**Danio rerio glutathione transferase (gstm.1) [Q6PFJ6]**

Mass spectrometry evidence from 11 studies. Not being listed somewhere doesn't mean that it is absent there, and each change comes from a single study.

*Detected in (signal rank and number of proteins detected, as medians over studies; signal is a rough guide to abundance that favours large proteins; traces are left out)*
- testis — no. 29 of 1100 (1 study)
- atrium — no. 100 of 5300 (1 study)
- heart atrium — no. 44 of 830 (1 study)
- sperm — no. 110 of 4700 (1 study)
- ventricle — no. 180 of 5000 (1 study)
- eye — no. 140 of 1700 (2 studies, 130 to 140)
- liver — no. 220 of 3000 (2 studies, 120 to 320)
- larva — no. 380 of 6000 (1 study)
- embryo — no. 980 of 1500 (1 study)
- PAC2 cells — no. 2200 of 6400 (1 study)

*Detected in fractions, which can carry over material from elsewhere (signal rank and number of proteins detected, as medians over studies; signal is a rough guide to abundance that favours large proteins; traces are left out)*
- lens, cortex — no. 120 of 1600 (1 study)
- retina photoreceptors, outer segments — no. 140 of 1000 (1 study)
- lens, nucleus — no. 200 of 1500 (1 study)

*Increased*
- day 28 (late stationary phase) vs day 4 (early exponential phase) [zebrafish PAC2 embryonic cell line cultured cells]: 2.9× (n=3)
- day 18 (early stationary phase) vs day 7 (mid-exponential phase) [zebrafish PAC2 embryonic cell line cultured cells]: 1.7× (n=3)